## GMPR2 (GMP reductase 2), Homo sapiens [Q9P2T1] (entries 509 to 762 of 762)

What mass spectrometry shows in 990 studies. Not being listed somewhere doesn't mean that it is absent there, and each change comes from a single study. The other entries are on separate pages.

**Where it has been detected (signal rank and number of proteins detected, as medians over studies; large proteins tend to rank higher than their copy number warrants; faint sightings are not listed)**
SK-OV-3 cells: no. 2600 of 4900 (2 studies, 2300 to 2800)
HFFF-TERT fibroblasts (Homo sapiens with Human betaherpesvirus 5): no. 3100 of 7000 (2 studies, 2300 to 3800)
92-1 cells: no. 2000 of 2900 (1 study)
CA1 region of hippocampus: no. 2700 of 5300 (1 study)
ARPE-19 cells: no. 3000 of 6600 (2 studies, 2500 to 3500)
mature monocyte-derived dendritic cells (Homo sapiens with human herpesvirus 1): no. 2300 of 3800 (1 study)
NB1 cells: no. 3400 of 8300 (2 studies, 2600 to 4100)
OVSAHO cells: no. 2600 of 5000 (1 study)
SK-BR-3 cells: no. 2100 of 3200 (1 study)
MIA PaCa-2 cells: no. 2900 of 6100 (7 studies, 1600 to 3700)
U1 cells (Homo sapiens with Human immunodeficiency virus 1): no. 3000 of 6400 (1 study)
hematopoietic stem cells: no. 2200 of 3500 (1 study)
U937 cells: no. 2700 of 5400 (6 studies, 1500 to 3000)
MelJuSo cells: no. 3000 of 6700 (1 study)
neuroblastoma cells: no. 2300 of 3800 (1 study)
C3A cells: no. 2200 of 3400 (1 study)
colorectal tumor: no. 2400 of 4000 (5 studies, 1800 to 2500)
BT-549 cells: no. 2900 of 5900 (4 studies, 2300 to 3700)
mature monocyte-derived dendritic cells (Homo sapiens with human herpesvirus 2): no. 2300 of 3800 (1 study)
hepatic stellate cells: no. 3000 of 6400 (1 study)
HT-29 cells: no. 3300 of 7500 (5 studies, 2300 to 4300)
KBM-7 cells: no. 3300 of 7500 (1 study)
MM.1S cells: no. 3100 of 6800 (5 studies, 2100 to 3900)
ACHN cells: no. 2200 of 3400 (1 study)
ES-2 cells: no. 2600 of 4800 (1 study)
giant cell tumor of bone cells: no. 3200 of 7000 (1 study)
MM6 cells: no. 2900 of 5900 (1 study)
pericytes (Homo sapiens with Severe acute respiratory syndrome coronavirus 2): no. 3100 of 6500 (1 study)
iPSC-derived neural cells: no. 3500 of 8300 (1 study)
OECM-1 cells: no. 3100 of 6700 (1 study)
U-87 MG cells: no. 3400 of 7900 (2 studies, 3200 to 3600)
SW480 and SW620 cells: no. 2300 of 3700 (1 study)
colorectal cancer organoids: no. 3100 of 6400 (1 study)
hippocampal graft (Homo sapiens with Mus musculus): no. 3400 of 7600 (1 study)
SKOV3-IP1 cells: no. 3100 of 6300 (1 study)
A549-ACE2 cells (Homo sapiens with Severe acute respiratory syndrome-related coronavirus): no. 2900 of 5700 (1 study)
Huh7 xenograft tumor (Homo sapiens with Mus musculus): no. 2600 of 4400 (1 study)
fibroblasts (Homo sapiens with Human betaherpesvirus 5): no. 3200 of 6900 (1 study)
osteoblasts: no. 3300 of 7100 (1 study)
glioblastoma cells: no. 3300 of 7200 (3 studies, 2400 to 3700)
A-498 cells: no. 3400 of 7400 (1 study)
induced hepatocytes: no. 3000 of 5900 (1 study)
A549 cells (Homo sapiens with Influenza B virus): no. 2900 of 5300 (1 study)
stem cell-derived cardiomyocyte aggregates: no. 2500 of 4000 (1 study)
PL-21 cells: no. 3000 of 5700 (1 study)
imBMEP-A cells: no. 2300 of 3500 (1 study)
PLB-985 cells: no. 3000 of 5900 (1 study)
VCaP cells: no. 3100 of 6300 (2 studies, 2900 to 3300)
A549-ACE2 cells: no. 3000 of 5700 (3 studies, 2900 to 3300)
EOL-1 cells: no. 3000 of 5900 (1 study)
Caki-1 cells: no. 2300 of 3400 (1 study)
CD34+ bone marrow cells: no. 2600 of 4100 (1 study)
SIG-M5 cells: no. 3100 of 5800 (1 study)
carotid atherosclerotic plaque: no. 2700 of 4400 (1 study)
Tig120 fibroblasts: no. 2400 of 3500 (1 study)
proximal tubular epithelial cells: no. 3200 of 6400 (1 study)
A549-ACE2 cells (Homo sapiens with Severe acute respiratory syndrome coronavirus 2): no. 3000 of 5700 (3 studies, 2700 to 3400)
ML-2 cells: no. 3100 of 5800 (1 study)
RC-K8 cells: no. 3600 of 7800 (1 study)
Huh7 cells (Homo sapiens with MERS coronavirus): no. 3400 of 6900 (1 study)
embryonic stem cells: no. 3500 of 7200 (5 studies, 1300 to 3600)
Hs 578T cells: no. 3100 of 5600 (2 studies, 3000 to 3100)
breast tumor: no. 2800 of 4700 (4 studies, 960 to 3200)
U2OS cells: no. 3600 of 7600 (7 studies, 1800 to 4800)
TT cells: no. 3700 of 8100 (1 study)
iPSC-derived endothelial cells: no. 3400 of 6700 (1 study)
oral squamous cell carcinoma: no. 2800 of 4600 (1 study)
C-28/I2 cells: no. 2600 of 3800 (1 study)
MEG-01 cells: no. 3600 of 7300 (2 studies, 2900 to 4200)
AC16 cells: no. 3400 of 6500 (2 studies, 2700 to 4000)
NB4 cells: no. 3200 of 6000 (1 study)
Huh7 cells (Homo sapiens with Severe acute respiratory syndrome coronavirus 2): no. 3600 of 7600 (1 study)
NCI-H929 cells: no. 3900 of 8500 (1 study)
HMy2.C1R cells: no. 3700 of 7700 (1 study)
SiHa cells (Homo sapiens with Human papillomavirus type 16): no. 2600 of 3900 (1 study)
HK-2 cells (Homo sapiens with Severe acute respiratory syndrome coronavirus 2): no. 2800 of 4300 (1 study)
kidney organoids: no. 2800 of 4200 (1 study)
mammary xenograft tumor (Homo sapiens with Mus musculus): no. 3800 of 8100 (1 study)
HPAC cells: no. 3300 of 6100 (1 study)
medulloblastoma: no. 3700 of 7700 (2 studies, 3600 to 3900)
HEL92.1.7 cells: no. 3300 of 5800 (1 study)
A375 cells: no. 3300 of 6000 (8 studies, middle half 2700 to 3500)
LNCaP AI cells: no. 3500 of 6700 (1 study)
SK-N-BE(2) cells (Homo sapiens with Human alphaherpesvirus 3): no. 3200 of 5600 (1 study)
medulloblastoma tumor: no. 3900 of 8300 (1 study)
HCT-15 cells: no. 3300 of 5900 (2 studies, 3000 to 3600)
pluripotent stem cells: no. 3300 of 5600 (1 study)
MFM223 and MDA-MB-231 cells: no. 3600 of 6900 (1 study)
tumor-associated macrophages: no. 3000 of 4700 (2 studies, 1500 to 4500)
143B cells: no. 3000 of 4500 (1 study)
perirhinal cortex: no. 3100 of 4900 (1 study)
HFF-1 cells (Homo sapiens with Human betaherpesvirus 5): no. 3100 of 5100 (1 study)
iPSC-derived midbrain progenitor cells: no. 3600 of 6700 (1 study)
T-REx-293 cells: no. 4200 of 8900 (1 study)
EBC-1 cells: no. 3800 of 7100 (1 study)
DKFZ-BT40 cells: no. 3400 of 5600 (1 study)
HLE-B3 cells: no. 3100 of 4600 (1 study)
soleus muscle: no. 3200 of 4700 (2 studies, 2300 to 4000)
Calu-3 cells: no. 4000 of 7400 (2 studies, 3900 to 4100)
DKFZ-BT66 cells: no. 3500 of 5700 (1 study)
DU145 cells: no. 3700 of 6200 (2 studies, 3400 to 3900)
SK-N-BE(2)-C cells: no. 3200 of 4700 (1 study)
OPM-2 cells: no. 4200 of 8100 (1 study)
UT-7 cells: no. 3600 of 5900 (1 study)
UM-UC-3 cells: no. 3400 of 5200 (1 study)
tonsil: no. 3400 of 5000 (1 study)
SKM-1 cells: no. 3700 of 6000 (1 study)
craniopharyngioma: no. 3500 of 5300 (1 study)
iPSC-derived cardiac cells: no. 4000 of 6800 (1 study)
COR-L24 cells: no. 4500 of 8500 (1 study)
D283 Med cells: no. 4800 of 9600 (1 study)
peripheral blood AML blasts: no. 3600 of 5500 (1 study)
BLM cells: no. 4300 of 7700 (1 study)
NCI-H1568 cells: no. 4100 of 7200 (1 study)
SNU-C5 cells (Homo sapiens with Escherichia coli): no. 4700 of 9100 (1 study)
JJN-3 cells: no. 4500 of 8400 (1 study)
GAMG cells: no. 4200 of 7000 (2 studies, 4100 to 4200)
SNU-C5 cells: no. 4400 of 8000 (1 study)
A549 cells (Homo sapiens with Human adenovirus C serotype 5): no. 3800 of 5600 (1 study)
Huh7 cells (Homo sapiens with SARS coronavirus): no. 4000 of 6500 (1 study)
JHOC-5 cells: no. 4200 of 6900 (2 studies, 3200 to 5200)
germinal vesicle oocytes: no. 4000 of 6000 (1 study)
dermal microvascular endothelial cells: no. 4200 of 6700 (2 studies, 3600 to 4800)
PEO1 cells: no. 4100 of 6300 (1 study)
cardiac organoids: no. 4300 of 6600 (1 study)
N/TERT-1 keratinocytes: no. 4400 of 6900 (1 study)
osteosarcoma cells: no. 4500 of 7100 (1 study)
HFFF2 cells: no. 4500 of 6700 (1 study)
HFFF2 cells (Homo sapiens with Human betaherpesvirus 5): no. 4600 of 6800 (1 study)

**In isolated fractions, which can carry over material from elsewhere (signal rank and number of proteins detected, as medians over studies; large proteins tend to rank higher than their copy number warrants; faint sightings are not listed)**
angular gyrus, sarkosyl-insoluble fraction: no. 280 of 4000 (1 study)
Brodmann area 39 cortex, sarkosyl-insoluble fraction: no. 160 of 1200 (1 study)
hippocampus, lysis buffer extract: no. 450 of 4300 (1 study)
MCF7 cells, extracellular vesicles: no. 370 of 2600 (1 study)
SW480 cells, culture medium: no. 590 of 5100 (1 study)
LS1034 cells, culture medium: no. 680 of 5700 (1 study)
retina, lysis buffer extract: no. 720 of 4400 (1 study)
platelets, secretome: no. 500 of 1900 (1 study)
MDA-MB-231 cells, culture medium: no. 630 of 3000 (1 study)
fibroblasts, cytosol: no. 920 of 6100 (1 study)
fibroblasts, cytosol (Homo sapiens with Murine respirovirus): no. 910 of 5900 (1 study)
HUVEC, culture medium: no. 690 of 3100 (1 study)
A549 cells, late endosomes (Homo sapiens with Influenza A virus): no. 1100 of 7200 (1 study)
seminal plasma, extracellular vesicles: no. 610 of 2200 (1 study)
hippocampus, RIPA buffer extract: no. 860 of 4200 (1 study)
brain microvascular endothelial cells, extracellular vesicles: no. 750 of 2900 (1 study)
IMR-90 cells, soluble fraction: no. 1300 of 7100 (1 study)
iPSC-derived astrocytes, culture medium: no. 910 of 3100 (1 study)
lung cancer cell lines, culture medium: no. 1100 of 4100 (1 study)
Jurkat cells, extracellular vesicles: no. 1200 of 4600 (1 study)
pancreatic cancer cell lines, culture medium: no. 1200 of 4100 (1 study)
engineered vascular tissue, soluble extract: no. 1700 of 8100 (1 study)
MDA-MB-231 cells, cytosol: no. 1200 of 4200 (1 study)
HEK293F cells, cytoplasm: no. 1500 of 5700 (1 study)
spinal cord, synaptoneurosomes: no. 1600 of 5500 (1 study)
engineered vascular tissue, ECM-enriched extract (guanidine): no. 2100 of 7800 (1 study)
IMR-90 cells, insoluble fraction: no. 2200 of 7300 (1 study)

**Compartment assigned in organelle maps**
cytosol: Flp-In 293 cells, HEK293 cells, iNeurons, A549 cells

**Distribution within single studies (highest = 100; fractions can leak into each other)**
LCC2 cells 100, HCC70 cells 94, MCF7 cells 93, SK-BR-3 cells 90, down to HCC1569 cells 50
MDA-MB-231 cells 100, SUM185PE cells 90, HCC1937 cells 86, MDA-MB-453 cells 75, down to HCC1599 cells 49
RS4;11 cells 100, Kasumi-1 cells 85, KG-1 cells 73, MV4-11 cells 71, down to UT-7 cells 24
COG-LL-394h cells 100, NALM-16 cells 95, MHH-CALL-4 cells 79, DND-41 cells 75, down to CCRF-CEM cells 46
TT cells 100, COR-L24 cells 63, KYSE-270 cells 21, SU.86.86 cells 16
HepG2 cells 100, HuH-6 cells 78, Huh7 cells 54, Hep3B cells 38, down to HLE cells 14
NCI-H2030 cells 100, SK-MEL-147 cells 59, SK-MEL-2 cells 58, Jurkat cells 52, down to BLM cells 11
SW1990 cells 100, AsPC-1 cells 87, PANC-1 cells 46, HPAC cells 35, down to Panc 10.05 cells 20
HepG2 cells 100, Huh-6 cells 78, Huh7 cells 53, Hep3B cells 38, down to PH5CH-LTm cells 10
IGROV1 cells 100, KURAMOCHI cells 97, NIH:OVCAR-3 cells 93, CaOV3 cells 90, down to A2780 cells 44
fractions of neural stem cells: cytosol 100, whole 81, nucleus 22
MOLM-16 cells 100, K562 cells 63, NOMO-1 cells 44

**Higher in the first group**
PeS-9 (4 µM, 48 h) vs DMSO vehicle [human 22Rv1 prostate cancer cells]: quantified only in PeS-9 48 h (n=3)
day 70 vs day 0 of differentiation [human cerebral organoids derived from stem cells]: 1.4-fold (n=4)
day 120 vs day 0 of differentiation [human cerebral organoids derived from stem cells]: 1.7-fold (n=4)
14 days of differentiation (PBS) vs undifferentiated [human neural stem cells differentiated in culture for 14 days vs human neural stem cells in culture]: 1.8-fold (n=3)
30 days of differentiation vs undifferentiated stem cells [human neocortex-derived neuroepithelial stem cell cultures]: 1.6-fold (n=3)
60 days of differentiation vs undifferentiated stem cells [human neocortex-derived neuroepithelial stem cell cultures]: 2.1-fold (n=3)
90 days of differentiation vs undifferentiated stem cells [human neocortex-derived neuroepithelial stem cell cultures]: 2.6-fold (n=3)
120 days of differentiation vs undifferentiated stem cells [human neocortex-derived neuroepithelial stem cell cultures]: 2.7-fold (n=2)
orthochromatic stage vs polychromatophilic stage [FACS-sorted erythroid cells from in vitro differentiation of human CD34+ hematopoietic stem and progenitor cells]: 2-fold (n=4)
MVO26630 (AEP inhibitor, 24 h) vs untreated [human HEK293 cells]: 1.7-fold (n=3)
MG132 vs DMSO in cysteine-free medium [human HEK293T cells]: 1.7-fold (n=4)
miR-940 overexpression vs control pre-miR transfection [human HT-1080 fibrosarcoma cells]: 1.8-fold (n=4)
ionizing radiation-induced senescence vs proliferating cells [human hTERT RPE-1 retinal pigment epithelial cells]: 1.6-fold (n=4)
day 7 vs day 0 of differentiation [human imBMEP-A immortalized bone marrow erythroid progenitor cells]: 3.3-fold (n=8)
day 14 of neuronal differentiation vs undifferentiated iPSCs [human KOLF2.1J iPSCs differentiated into neurons in culture]: 1.5-fold (n=5)
day 21 of neuronal differentiation vs undifferentiated iPSCs [human KOLF2.1J iPSCs differentiated into neurons in culture]: 1.6-fold (n=5)
day 28 of neuronal differentiation vs undifferentiated iPSCs [human KOLF2.1J iPSCs differentiated into neurons in culture]: 1.5-fold (n=5)
apical-out suspension culture vs Matrigel culture, both in differentiation medium for 6 days [human jejunal enteroids derived from adult stem cells]: 1.9-fold (n=4)
STARD7 shRNA knockdown vs control shRNA [human MCF7 breast cancer cells]: 2-fold (n=3)
palbociclib (7 days) vs DMSO, in serum-containing medium [human MDA-MB-231 breast cancer cells]: 1.3-fold (n=2)
palbociclib (7 days) vs DMSO, serum-free medium for the last 24 h [human MDA-MB-231 breast cancer cells]: 1.3-fold (n=3)
day 59 duct-like organoids vs day 13 pancreatic progenitors [pancreatic cells differentiated in vitro from human embryonic stem cell line HUES8]: 1.6-fold (n=3)
STAU1 knockdown vs control [human RD embryonal rhabdomyosarcoma cells]: 1.8-fold (n=3)
day 8 vs day 0 of neuronal induction, 2D culture [human ReNcell neural stem cells differentiated into neurons]: 1.5-fold (n=2)
day 18 vs day 0 of neuronal induction, 2D culture [human ReNcell neural stem cells differentiated into neurons]: 1.7-fold (n=2)
abrocitinib 4 weeks vs before treatment, lesional skin [skin tape strips from adults with moderate-to-severe atopic dermatitis, abrocitinib arm]: 3.2-fold (n=11)
periprosthetic joint infection vs non-infectious arthroplasty failure [sonicate fluid from arthroplasty components removed at revision surgery from people]: 2-fold (n=24)

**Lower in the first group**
22Rv1 prostate cancer cells vs benign RWPE-1 cells, both in MEM [human 22Rv1 prostate cancer cells vs human RWPE-1 benign prostate epithelial cells]: 1.7-fold (n=3)
PRDX6 knockdown vs control siRNA [human A549 lung carcinoma cells]: 1.6-fold (n=3)
EBV infection (2 days) vs uninfected [primary B cells isolated from human peripheral blood and cultured]: 1.6-fold (n=3)
EBV infection (4 days) vs uninfected [primary B cells isolated from human peripheral blood and cultured]: 1.5-fold (n=3)
EBV infection (7 days) vs uninfected [primary B cells isolated from human peripheral blood and cultured]: 1.4-fold (n=3)
EBV infection (14 days) vs uninfected [primary B cells isolated from human peripheral blood and cultured]: 1.3-fold (n=3)
EBV infection (28 days) vs uninfected [primary B cells isolated from human peripheral blood and cultured]: 1.4-fold (n=3)
3D culture vs 2D culture [human C3A hepatocellular carcinoma cells]: 1.6-fold (n=3)
96 h after BCR stimulation vs before stimulation [primary chronic lymphocytic leukemia B cells from peripheral blood of patients, cultured ex vivo]: 1.6-fold (n=6)
invasive carcinoma vs FOXJ1-negative epithelium [laser-microdissected epithelial cells from human fallopian tube lesions and high-grade serous carcinoma]: 1.5-fold (n=6)
MG132 (from 2 h after infection) vs no MG132, in vaccinia virus infection at 12 h [human HFFF-TERT fibroblasts]: 1.4-fold (n=3)
day 1 vs day 0 of neuronal differentiation [H9 human embryonic stem cells differentiating into induced neurons by NGN2 induction]: 1.3-fold (n=2)
day 2 vs day 0 of neuronal differentiation [H9 human embryonic stem cells differentiating into induced neurons by NGN2 induction]: 1.4-fold (n=2)
day 4 vs day 0 of neuronal differentiation [H9 human embryonic stem cells differentiating into induced neurons by NGN2 induction]: 1.7-fold (n=2)
day 6 vs day 0 of neuronal differentiation [H9 human embryonic stem cells differentiating into induced neurons by NGN2 induction]: 2-fold (n=2); this study has 3 more such comparisons
day 60 vs day 5 of maturation, wild type [human iPSC-derived cardiomyocytes]: 2.6-fold (n=3)
day 5 vs day 0 of doxycycline-induced NGN3 differentiation [human NGN3-inducible iPSC-derived neurons (NGN3m line) differentiated in culture]: 2.1-fold (n=3)
day 5 vs day 3 of doxycycline-induced NGN3 differentiation [human NGN3-inducible iPSC-derived neurons (NGN3m line) differentiated in culture]: 1.8-fold (n=3)
day 4 of differentiation vs day 0 iPSCs [human Ff-I01 iPSCs differentiated into hepatocyte-like cells in 2D culture]: 1.6-fold (n=2)
day 7 of differentiation vs day 0 iPSCs [human Ff-I01 iPSCs differentiated into hepatocyte-like cells in 2D culture]: 2.8-fold (n=3)
day 9 of differentiation vs day 0 iPSCs [human Ff-I01 iPSCs differentiated into hepatocyte-like cells in 2D culture]: 2.3-fold (n=3)
day 11 of differentiation vs day 0 iPSCs [human Ff-I01 iPSCs differentiated into hepatocyte-like cells in 2D culture]: 2.4-fold (n=3); this study has 3 more such comparisons
LNCaP prostate cancer cells vs benign RWPE-1 cells, both in MEM [human LNCaP prostate cancer cells vs human RWPE-1 benign prostate epithelial cells]: 1.7-fold (n=3)
doxycycline-induced expanded PABPN1 (Ala16) vs vehicle [cytosolic fraction of human MB135 myoblasts with inducible PABPN1 Ala16]: 1.7-fold (n=3)
fixed for 24 h (0.3) vs fresh [single human MDA cells]: 1.7-fold (n=19)
fixed for 24 h (1) vs fresh [single human MDA cells]: 1.5-fold (n=19)
500 nM brequinar (7 days) vs DMSO [human PaTu-8902 pancreatic cancer cells]: 1.3-fold (n=3)
PC3 prostate cancer cells vs benign RWPE-1 cells, both in MEM [human PC3 prostate cancer cells vs human RWPE-1 benign prostate epithelial cells]: 2.3-fold (n=3)
signet ring carcinoma cells vs non-cancerous epithelial cells [laser-microdissected cells from formalin-fixed prostate tissue of a patient with signet ring cell carcinoma]: 2.1-fold (n=3)
48 h after enzymatic dissociation vs undissociated monolayer [human induced pluripotent stem cell-derived retinal pigment epithelium monolayers]: 1.4-fold (n=3)
differentiated vs undifferentiated, wild type [human SH-SY5Y neuroblastoma cells]: 1.9-fold (n=3)
chronic vs acute stimulation at day 6 [in vitro stimulated primary human T cells]: 2.3-fold (n=3)
TNF plus Smac mimetic plus IDN-6556 (3 h) vs untreated [culture supernatant of human U937 cells]: 1.9-fold (n=4)

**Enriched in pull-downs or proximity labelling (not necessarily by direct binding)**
6psHA pull-down vs biotin alone [pull-downs with NeutrAvidin beads from lysates of human bone marrow stromal cells]: 4.7-fold (n=5)
APEX2-ULK1 vs APEX2 alone, both with non-targeting siRNA [APEX2 proximity-labelling streptavidin pull-downs from human HEK293 Flp-In T-REx cells]: quantified only in APEX2-ULK1, control siRNA (n=3)
APEX2-ULK1 vs APEX2 alone, both with FIP200 siRNA [APEX2 proximity-labelling streptavidin pull-downs from human HEK293 Flp-In T-REx cells]: 2.9-fold (n=3)

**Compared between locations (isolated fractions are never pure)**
late vs early endosomes, infected without amphotericin B [Homo sapiens A549 cells]: 5.5-fold higher (n=3)
density fraction 4 (endo-lysosomal-enriched EVs) vs fraction 1 (plasma membrane-enriched EVs) [extracellular vesicles isolated by density gradient from postmortem brain tissue of individuals with Alzheimer's disease]: 2-fold lower (n=8)
density fraction 7 (mitochondria-enriched EVs) vs fraction 4 (endo-lysosomal-enriched EVs) [extracellular vesicles isolated by density gradient from postmortem brain tissue of individuals with Alzheimer's disease]: 1.6-fold lower (n=8)
density fraction 8 vs fraction 1 [extracellular vesicles isolated by density gradient from postmortem brain tissue of individuals with Alzheimer's disease]: 3-fold lower (n=5)
nucleus vs cytosol, resting cells [Homo sapiens CD4+ T cells]: 3-fold lower (n=3)
membrane/organelle fraction vs cytosol, resting cells [Homo sapiens CD4+ T cells]: 2.7-fold lower (n=3)
CD8+ T cells vs B cells [Homo sapiens]: 2-fold higher (n=4)
isolated cerebral vessels vs bulk cortical tissue [cortical brain tissue of healthy adult humans]: 4.1-fold lower (n=4)
exomeres vs extracellular vesicle pellet, 2D culture [conditioned medium of human DiFi colorectal cancer cells]: 3.4-fold higher (n=3)
exomeres vs extracellular vesicle pellet, 3D culture [conditioned medium of human DiFi colorectal cancer cells]: 3.5-fold higher (n=3)
fibroblastic foci vs IPF alveoli [laser-capture microdissected formalin-fixed lung tissue from humans]: 3.2-fold higher (n=12)
nuclear fraction vs cytoplasmic fraction [Homo sapiens HEK293F cells]: quantified only in cytoplasm input (n=4)
HepG2 cells vs PH5CH hepatocytes [Homo sapiens]: 4.1-fold higher (n=3)
KURAMOCHI vs OVSAHO cells [Homo sapiens]: 1.6-fold higher (n=6)
CD44-negative GLAST-negative oligodendrocyte-like cells vs CD44-positive GLAST-positive astrocyte-like cells [sorted cells of the IDH1-mutant astrocytoma-derived line LGG275 after growth factor withdrawal]: 1.6-fold lower (n=3)
monocytes vs CD8+ T cells [Homo sapiens]: 1.6-fold lower (n=4)
nucleus vs whole cell input [human neural stem cells]: 3.5-fold lower (n=4)
nucleus vs cytosol [human neural stem cells]: 4.5-fold lower (n=4)
white matter vs cortex in control brain [laser-microdissected formalin-fixed post-mortem human brain tissue]: 1.9-fold higher (n=3)

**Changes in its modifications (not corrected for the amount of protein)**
S28 phosphorylation (Q9P2T1): DYRK1B-SFB overexpression (doxycycline, 36 h) vs DYRK1B control line [human RPE1 epithelial cells]: 1.3-fold higher (n=2)
S28 phosphorylation (Q9P2T1): differentiated adipocytes (solvent) vs preadipocytes [differentiated human SGBS adipocytes at day 12 vs human SGBS preadipocytes]: 1.7-fold higher (n=4)
S28 phosphorylation (Q9P2T1): MRTX1257 (24 h) vs DMSO [human SW837 colorectal cancer cells]: 1.4-fold higher (n=4)